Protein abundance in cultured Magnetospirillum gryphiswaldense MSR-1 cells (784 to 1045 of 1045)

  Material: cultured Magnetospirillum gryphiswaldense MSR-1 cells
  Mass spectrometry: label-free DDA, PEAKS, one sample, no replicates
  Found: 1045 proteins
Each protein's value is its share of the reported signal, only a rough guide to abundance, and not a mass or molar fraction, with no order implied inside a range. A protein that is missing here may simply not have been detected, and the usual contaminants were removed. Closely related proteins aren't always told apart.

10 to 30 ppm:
{"id": "WP_024078329.1", "protein name": "peroxidase-related enzyme"}
{"id": "WP_024078394.1", "protein name": "hypothetical protein"}
{"id": "WP_024078452.1", "protein name": "acyl-CoA dehydrogenase family protein"}
{"id": "WP_024078479.1", "protein name": "SrfA family protein"}
{"id": "WP_024078558.1", "protein name": "5-aminolevulinate synthase"}
{"id": "WP_024078647.1", "protein name": "phosphoribosylglycinamide formyltransferase"}
{"id": "WP_024078694.1", "protein name": "rod shape-determining protein"}
{"id": "WP_024078717.1", "protein name": "dihydroneopterin aldolase"}
{"id": "WP_024078752.1", "protein name": "cystathionine beta-lyase"}
{"id": "WP_024078792.1", "protein name": "acetyl-CoA carboxylase biotin carboxylase subunit"}
{"id": "WP_024078994.1", "protein name": "hypothetical protein"}
{"id": "WP_024079007.1", "protein name": "alkyl hydroperoxide reductase subunit F"}
{"id": "WP_024079028.1", "protein name": "tol-pal system-associated acyl-CoA thioesterase"}
{"id": "WP_024079043.1", "protein name": "substrate-binding periplasmic protein"}
{"id": "WP_024079094.1", "protein name": "response regulator transcription factor"}
{"id": "WP_024079095.1", "protein name": "hypothetical protein"}
{"id": "WP_024079118.1", "protein name": "cyclic pyranopterin monophosphate synthase MoaC"}
{"id": "WP_024079213.1", "protein name": "methyl-accepting chemotaxis protein"}
{"id": "WP_024079270.1", "protein name": "CinA family protein"}
{"id": "WP_024079279.1", "protein name": "hypothetical protein"}
{"id": "WP_024079285.1", "protein name": "arginine--tRNA ligase"}
{"id": "WP_024079302.1", "protein name": "Mth938-like domain-containing protein"}
{"id": "WP_024079325.1", "protein name": "bacteriohemerythrin"}
{"id": "WP_024079331.1", "protein name": "signal peptidase I"}
{"id": "WP_024079363.1", "protein name": "porphobilinogen synthase"}
{"id": "WP_024079376.1", "protein name": "TatD family hydrolase"}
{"id": "WP_024079428.1", "protein name": "DUF502 domain-containing protein"}
{"id": "WP_024079444.1", "protein name": "RIP metalloprotease RseP"}
{"id": "WP_024079474.1", "protein name": "HD domain-containing phosphohydrolase"}
{"id": "WP_024079498.1", "protein name": "acyl carrier protein"}
{"id": "WP_024079504.1", "protein name": "sulfate ABC transporter substrate-binding protein"}
{"id": "WP_024079522.1", "protein name": "exodeoxyribonuclease VII small subunit"}
{"id": "WP_024079548.1", "protein name": "FAD/NAD(P)-binding protein"}
{"id": "WP_024079596.1", "protein name": "DUF2478 domain-containing protein"}
{"id": "WP_024079640.1", "protein name": "uroporphyrinogen-III C-methyltransferase"}
{"id": "WP_024079747.1", "protein name": "enoyl-CoA hydratase-related protein"}
{"id": "WP_024079781.1", "protein name": "M3 family oligoendopeptidase"}
{"id": "WP_024079836.1", "protein name": "TAXI family TRAP transporter solute-binding subunit"}
{"id": "WP_024079927.1", "protein name": "methyl-accepting chemotaxis protein"}
{"id": "WP_024079929.1", "protein name": "phosphoserine transaminase"}
{"id": "WP_024079938.1", "protein name": "cation acetate symporter"}
{"id": "WP_024079949.1", "protein name": "CbbQ/NirQ/NorQ/GpvN family protein"}
{"id": "WP_024079955.1", "protein name": "iron response transcriptional regulator IrrA"}
{"id": "WP_024079962.1", "protein name": "hypothetical protein"}
{"id": "WP_024079963.1", "protein name": "nucleoside 2-deoxyribosyltransferase"}
{"id": "WP_024079982.1", "protein name": "c-type cytochrome domain-containing protein"}
{"id": "WP_024080027.1", "protein name": "cyclic nucleotide-binding domain-containing protein"}
{"id": "WP_024080117.1", "protein name": "guanylate kinase"}
{"id": "WP_024080203.1", "protein name": "filamentous hemagglutinin N-terminal domain-containing protein"}
{"id": "WP_024080225.1", "protein name": "NapC/NirT family cytochrome c"}
{"id": "WP_024080226.1", "protein name": "nitrate reductase cytochrome c-type subunit"}
{"id": "WP_024080238.1", "protein name": "flagellar hook protein FlgE"}
{"id": "WP_024080268.1", "protein name": "fumarylacetoacetate hydrolase family protein"}
{"id": "WP_024080290.1", "protein name": "fructose-6-phosphate aldolase"}
{"id": "WP_024080304.1", "protein name": "STAS domain-containing protein"}
{"id": "WP_024080307.1", "protein name": "M10 family metallopeptidase C-terminal domain-containing protein"}
{"id": "WP_024080363.1", "protein name": "phosphoribosyl-AMP cyclohydrolase"}
{"id": "WP_024080382.1", "protein name": "HPP family protein"}
{"id": "WP_024080395.1", "protein name": "glutamine amidotransferase"}
{"id": "WP_024080407.1", "protein name": "Tex family protein"}
{"id": "WP_024080416.1", "protein name": "hydrogenase small subunit"}
{"id": "WP_024080419.1", "protein name": "nickel-dependent hydrogenase large subunit"}
{"id": "WP_024080451.1", "protein name": "methyl-accepting chemotaxis protein"}
{"id": "WP_024080456.1", "protein name": "AAA family ATPase"}
{"id": "WP_024080480.1", "protein name": "CBS domain-containing protein"}
{"id": "WP_024080489.1", "protein name": "hypothetical protein"}
{"id": "WP_024080494.1", "protein name": "AtpZ/AtpI family protein"}
{"id": "WP_024080531.1", "protein name": "conserved membrane protein of unknown function"}
{"id": "WP_024080534.1", "protein name": "FeoA family protein"}
{"id": "WP_024080650.1", "protein name": "hypothetical protein"}
{"id": "WP_024080677.1", "protein name": "D-alanine--D-alanine ligase"}
{"id": "WP_024080686.1", "protein name": "bacteriohemerythrin"}
{"id": "WP_024080872.1", "protein name": "molybdopterin adenylyltransferase"}
{"id": "WP_024080972.1", "protein name": "molybdenum cofactor biosynthesis protein MoaE"}
{"id": "WP_024080979.1", "protein name": "SDR family oxidoreductase"}
{"id": "WP_024080990.1", "protein name": "peptidoglycan editing factor PgeF"}
{"id": "WP_024080992.1", "protein name": "ribose-phosphate pyrophosphokinase"}
{"id": "WP_024081001.1", "protein name": "S-methyl-5'-thioadenosine phosphorylase"}
{"id": "WP_024081023.1", "protein name": "hypothetical protein"}
{"id": "WP_024081039.1", "protein name": "glycine cleavage system aminomethyltransferase GcvT"}
{"id": "WP_024081048.1", "protein name": "peptide deformylase"}
{"id": "WP_024081150.1", "protein name": "recombinase RecA"}
{"id": "WP_024081176.1", "protein name": "hypothetical protein"}
{"id": "WP_024081186.1", "protein name": "BON domain-containing protein"}
{"id": "WP_024081294.1", "protein name": "GNAT family N-acetyltransferase"}
{"id": "WP_024081301.1", "protein name": "DegQ family serine endoprotease"}
{"id": "WP_024081353.1", "protein name": "universal stress protein"}
{"id": "WP_024081357.1", "protein name": "tryptophan--tRNA ligase"}
{"id": "WP_024081379.1", "protein name": "precorrin-4 C(11)-methyltransferase"}
{"id": "WP_024081458.1", "protein name": "Maf family protein"}
{"id": "WP_024081475.1", "protein name": "YchJ family protein"}
{"id": "WP_024081477.1", "protein name": "hypothetical protein"}
{"id": "WP_024081654.1", "protein name": "PAS domain-containing protein"}
{"id": "WP_024081702.1", "protein name": "GTP cyclohydrolase I FolE"}
{"id": "WP_024081802.1", "protein name": "iron response transcriptional regulator IrrA"}
{"id": "WP_024081828.1", "protein name": "substrate-binding periplasmic protein"}
{"id": "WP_024081832.1", "protein name": "glutathione S-transferase N-terminal domain-containing protein"}
{"id": "WP_024081856.1", "protein name": "flagellar basal-body rod protein FlgG"}
{"id": "WP_024081898.1", "protein name": "PAS domain-containing protein"}
{"id": "WP_024081935.1", "protein name": "hypothetical protein"}
{"id": "WP_024081978.1", "protein name": "SPOR domain-containing protein"}
{"id": "WP_024081997.1", "protein name": "alanine--tRNA ligase"}
{"id": "WP_024082051.1", "protein name": "hypothetical protein"}
{"id": "WP_024082068.1", "protein name": "aminotransferase class IV"}
{"id": "WP_024082077.1", "protein name": "cob(I)yrinic acid a c-diamide adenosyltransferase"}
{"id": "WP_024082082.1", "protein name": "invasion associated locus B family protein"}
{"id": "WP_024082105.1", "protein name": "arsenite methyltransferase"}
{"id": "WP_024082123.1", "protein name": "3'(2') 5'-bisphosphate nucleotidase CysQ"}
{"id": "WP_024082132.1", "protein name": "DNA polymerase III subunit chi"}
{"id": "WP_024082134.1", "protein name": "MarR family transcriptional regulator"}
{"id": "WP_024082196.1", "protein name": "UTP--glucose-1-phosphate uridylyltransferase GalU"}
{"id": "WP_024082220.1", "protein name": "Lon protease family protein"}
{"id": "WP_024082265.1", "protein name": "GNAT family N-acetyltransferase"}
{"id": "WP_024082272.1", "protein name": "LuxR C-terminal-related transcriptional regulator"}
{"id": "WP_024082330.1", "protein name": "NeuD/PglB/VioB family sugar acetyltransferase"}
{"id": "WP_024082338.1", "protein name": "conserved protein of unknown functions(containing TPR domains)"}
{"id": "WP_024082367.1", "protein name": "flagellin"}
{"id": "WP_041633375.1", "protein name": "hypothetical protein"}
{"id": "WP_041633497.1", "protein name": "ATP-binding protein"}
{"id": "WP_041633516.1", "protein name": "alanine racemase"}
{"id": "WP_041633528.1", "protein name": "PepSY domain-containing protein"}
{"id": "WP_041633642.1", "protein name": "cytochrome b"}
{"id": "WP_041633671.1", "protein name": "DUF6165 family protein"}
{"id": "WP_041633685.1", "protein name": "hypothetical protein"}
{"id": "WP_041633688.1", "protein name": "16S rRNA (cytidine(1402)-2'-O)-methyltransferase"}
{"id": "WP_041633756.1", "protein name": "flagellar basal-body MS-ring/collar protein FliF"}
{"id": "WP_052588953.1", "protein name": "response regulator"}
{"id": "WP_052589005.1", "protein name": "hemolysin family protein"}
{"id": "WP_052589140.1", "protein name": "LPS export ABC transporter ATP-binding protein"}
{"id": "WP_158497745.1", "protein name": "SGNH/GDSL hydrolase family protein"}
{"id": "WP_158497774.1", "protein name": "methyl-accepting chemotaxis protein"}
{"id": "WP_158497786.1", "protein name": "transporter substrate-binding domain-containing protein"}
{"id": "WP_158497793.1", "protein name": "methyl-accepting chemotaxis protein"}
{"id": "WP_242410720.1", "protein name": "succinate dehydrogenase assembly factor 2"}

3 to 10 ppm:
{"id": "WP_024078397.1", "protein name": "CoA transferase"}
{"id": "WP_024078437.1", "protein name": "ModD protein"}
{"id": "WP_024078519.1", "protein name": "nitrous oxide reductase accessory protein NosL"}
{"id": "WP_024078530.1", "protein name": "Crp/Fnr family transcriptional regulator"}
{"id": "WP_024078535.1", "protein name": "formyltetrahydrofolate deformylase"}
{"id": "WP_024078537.1", "protein name": "FecR family protein"}
{"id": "WP_024078559.1", "protein name": "aspartate aminotransferase family protein"}
{"id": "WP_024078726.1", "protein name": "phosphoadenylyl-sulfate reductase"}
{"id": "WP_024078745.1", "protein name": "SET domain-containing protein"}
{"id": "WP_024079085.1", "protein name": "lysozyme inhibitor LprI family protein"}
{"id": "WP_024079122.1", "protein name": "methyl-accepting chemotaxis protein"}
{"id": "WP_024079175.1", "protein name": "adenosylmethionine--8-amino-7-oxononanoate transaminase"}
{"id": "WP_024079237.1", "protein name": "polyphosphate kinase 2"}
{"id": "WP_024079304.1", "protein name": "[NiFe]-hydrogenase assembly chaperone HybE"}
{"id": "WP_024079311.1", "protein name": "electron transfer flavoprotein subunit alpha/FixB family protein"}
{"id": "WP_024079317.1", "protein name": "pyruvate synthase subunit porA"}
{"id": "WP_024079356.1", "protein name": "ABC transporter ATP-binding protein"}
{"id": "WP_024079365.1", "protein name": "DUF6898 family protein"}
{"id": "WP_024079411.1", "protein name": "transcription antitermination factor NusB"}
{"id": "WP_024079488.1", "protein name": "3-hydroxyacyl-ACP dehydratase"}
{"id": "WP_024079493.1", "protein name": "acyl-CoA thioesterase"}
{"id": "WP_024079550.1", "protein name": "Ni/Fe hydrogenase subunit alpha"}
{"id": "WP_024079601.1", "protein name": "methyl-accepting chemotaxis protein"}
{"id": "WP_024079610.1", "protein name": "cytochrome c oxidase subunit 3 family protein"}
{"id": "WP_024079740.1", "protein name": "amidophosphoribosyltransferase"}
{"id": "WP_024079745.1", "protein name": "trypsin-like serine peptidase"}
{"id": "WP_024079928.1", "protein name": "phosphoglycerate dehydrogenase"}
{"id": "WP_024079946.1", "protein name": "cysteine synthase A"}
{"id": "WP_024079967.1", "protein name": "hypothetical protein"}
{"id": "WP_024080023.1", "protein name": "response regulator"}
{"id": "WP_024080025.1", "protein name": "carboxylating nicotinate-nucleotide diphosphorylase"}
{"id": "WP_024080041.1", "protein name": "FAD-binding and (Fe-S)-binding domain-containing protein"}
{"id": "WP_024080043.1", "protein name": "LutB/LldF family L-lactate oxidation iron-sulfur protein"}
{"id": "WP_024080099.1", "protein name": "methyl-accepting chemotaxis protein"}
{"id": "WP_024080235.1", "protein name": "glutamate synthase subunit beta"}
{"id": "WP_024080236.1", "protein name": "glutamate synthase large subunit"}
{"id": "WP_024080256.1", "protein name": "ParA family protein"}
{"id": "WP_024080260.1", "protein name": "NRDE family protein"}
{"id": "WP_024080312.1", "protein name": "thiosulfohydrolase SoxB"}
{"id": "WP_024080356.1", "protein name": "glutamine--fructose-6-phosphate transaminase (isomerizing)"}
{"id": "WP_024080367.1", "protein name": "amino acid ABC transporter ATP-binding protein"}
{"id": "WP_024080392.1", "protein name": "ChaN family lipoprotein"}
{"id": "WP_024080393.1", "protein name": "hypothetical protein"}
{"id": "WP_024080401.1", "protein name": "methyl-accepting chemotaxis protein"}
{"id": "WP_024080510.1", "protein name": "XRE family transcriptional regulator"}
{"id": "WP_024080564.1", "protein name": "AbrB/MazE/SpoVT family DNA-binding domain-containing protein"}
{"id": "WP_024080701.1", "protein name": "2-isopropylmalate synthase"}
{"id": "WP_024080844.1", "protein name": "protein meaA"}
{"id": "WP_024080885.1", "protein name": "M23 family metallopeptidase"}
{"id": "WP_024080975.1", "protein name": "molybdopterin-guanine dinucleotide biosynthesis protein B"}
{"id": "WP_024081035.1", "protein name": "RNA pyrophosphohydrolase"}
{"id": "WP_024081051.1", "protein name": "HesA/MoeB/ThiF family protein"}
{"id": "WP_024081059.1", "protein name": "hypothetical protein"}
{"id": "WP_024081134.1", "protein name": "ornithine carbamoyltransferase"}
{"id": "WP_024081251.1", "protein name": "carboxypeptidase M32"}
{"id": "WP_024081322.1", "protein name": "hypothetical protein"}
{"id": "WP_024081429.1", "protein name": "gamma-glutamyl-gamma-aminobutyrate hydrolase family protein"}
{"id": "WP_024081463.1", "protein name": "transcription termination factor Rho"}
{"id": "WP_024081464.1", "protein name": "hypothetical protein"}
{"id": "WP_024081466.1", "protein name": "thioredoxin domain-containing protein"}
{"id": "WP_024081474.1", "protein name": "hypothetical protein"}
{"id": "WP_024081690.1", "protein name": "D-glycero-beta-D-manno-heptose 1 7-bisphosphate 7-phosphatase"}
{"id": "WP_024081729.1", "protein name": "methyl-accepting chemotaxis protein"}
{"id": "WP_024081787.1", "protein name": "response regulator"}
{"id": "WP_024081843.1", "protein name": "bacterioferritin"}
{"id": "WP_024081847.1", "protein name": "adenosylmethionine decarboxylase"}
{"id": "WP_024081855.1", "protein name": "flagellar basal-body rod protein FlgF"}
{"id": "WP_024081876.1", "protein name": "CbiX/SirB N-terminal domain-containing protein"}
{"id": "WP_024081985.1", "protein name": "ribosome biogenesis GTP-binding protein YihA/YsxC"}
{"id": "WP_024081994.1", "protein name": "hypothetical protein"}
{"id": "WP_024082011.1", "protein name": "nucleotidyltransferase family protein"}
{"id": "WP_024082040.1", "protein name": "sulfurtransferase complex subunit TusB"}
{"id": "WP_024082052.1", "protein name": "16S rRNA (uracil(1498)-N(3))-methyltransferase"}
{"id": "WP_024082119.1", "protein name": "methyl-accepting chemotaxis protein"}
{"id": "WP_024082174.1", "protein name": "hypothetical protein"}
{"id": "WP_024082181.1", "protein name": "cation diffusion facilitator family transporter"}
{"id": "WP_024082206.1", "protein name": "chorismate mutase"}
{"id": "WP_024082288.1", "protein name": "chorismate mutase"}
{"id": "WP_024082329.1", "protein name": "SDR family oxidoreductase"}
{"id": "WP_024082346.1", "protein name": "DUF4910 domain-containing protein"}
{"id": "WP_024082348.1", "protein name": "glycine--tRNA ligase subunit beta"}
{"id": "WP_041633462.1", "protein name": "beta-ketoacyl-ACP synthase III"}
{"id": "WP_041633602.1", "protein name": "cell division protein FtsA"}
{"id": "WP_041633758.1", "protein name": "amino acid ABC transporter substrate-binding protein"}
{"id": "WP_041633837.1", "protein name": "phosphatidylserine decarboxylase"}
{"id": "WP_041634580.1", "protein name": "tRNA guanosine(34) transglycosylase Tgt"}
{"id": "WP_052588832.1", "protein name": "hypothetical protein"}
{"id": "WP_052588944.1", "protein name": "methyl-accepting chemotaxis protein"}
{"id": "WP_084027972.1", "protein name": "YdcH family protein"}
{"id": "WP_084028000.1", "protein name": "TolC family protein"}
{"id": "WP_144084361.1", "protein name": "bacteriohemerythrin"}
{"id": "WP_158497749.1", "protein name": "FkbM family methyltransferase"}
{"id": "WP_234016313.1", "protein name": "cell division protein FtsZ"}
{"id": "WP_242410689.1", "protein name": "alpha/beta hydrolase"}
{"id": "WP_242410695.1", "protein name": "penicillin-binding protein activator"}

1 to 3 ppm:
{"gene or accession": "WP_024078265.1", "description": "DNA topoisomerase (ATP-hydrolyzing) subunit B"}
{"gene or accession": "WP_024078425.1", "description": "flagellin"}
{"gene or accession": "WP_024078621.1", "description": "P-II family nitrogen regulator"}
{"gene or accession": "WP_024078728.1", "description": "adenylyl-sulfate kinase"}
{"gene or accession": "WP_024078812.1", "description": "PstS family phosphate ABC transporter substrate-binding protein"}
{"gene or accession": "WP_024079068.1", "description": "RrF2 family transcriptional regulator"}
{"gene or accession": "WP_024079290.1", "description": "SMC-Scp complex subunit ScpB"}
{"gene or accession": "WP_024079996.1", "description": "glutamate-5-semialdehyde dehydrogenase"}
{"gene or accession": "WP_024080016.1", "description": "HPr kinase/phosphorylase"}
{"gene or accession": "WP_024080343.1", "description": "bacteriohemerythrin"}
{"gene or accession": "WP_024080428.1", "description": "hydrogenase expression/formation protein HypE"}
{"gene or accession": "WP_024080610.1", "description": "pentapeptide repeat-containing protein"}
{"gene or accession": "WP_024080843.1", "description": "methionine synthase"}
{"gene or accession": "WP_024081067.1", "description": "4-hydroxy-tetrahydrodipicolinate reductase"}
{"gene or accession": "WP_024081384.1", "description": "sirohydrochlorin chelatase"}
{"gene or accession": "WP_024081391.1", "description": "alpha/beta hydrolase"}
{"gene or accession": "WP_024081414.1", "description": "arylesterase"}
{"gene or accession": "WP_024081634.1", "description": "methyltransferase domain-containing protein"}
{"gene or accession": "WP_024081666.1", "description": "hypothetical protein"}
{"gene or accession": "WP_024081819.1", "description": "dienelactone hydrolase family protein"}
{"gene or accession": "WP_024081872.1", "description": "CHAT domain-containing protein"}
{"gene or accession": "WP_024081878.1", "description": "phosphoglucomutase/phosphomannomutase PgmG"}
{"gene or accession": "WP_024081899.1", "description": "methyl-accepting chemotaxis protein"}
{"gene or accession": "WP_024081931.1", "description": "TMEM43 family protein"}
{"gene or accession": "WP_024082050.1", "description": "7-carboxy-7-deazaguanine synthase"}
{"gene or accession": "WP_024082065.1", "description": "ABC transporter ATP-binding protein"}
{"gene or accession": "WP_024082164.1", "description": "methyl-accepting chemotaxis protein"}
{"gene or accession": "WP_041633470.1", "description": "BON domain-containing protein"}
{"gene or accession": "WP_052589051.1", "description": "EAL domain-containing protein"}
{"gene or accession": "WP_158497775.1", "description": "methyl-accepting chemotaxis protein"}
{"gene or accession": "WP_197538538.1", "description": "uroporphyrinogen-III C-methyltransferase"}

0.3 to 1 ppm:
{"gene or accession": "WP_024081753.1", "protein": "diaminopimelate epimerase"}
{"gene or accession": "WP_024081754.1", "protein": "bacteriohemerythrin"}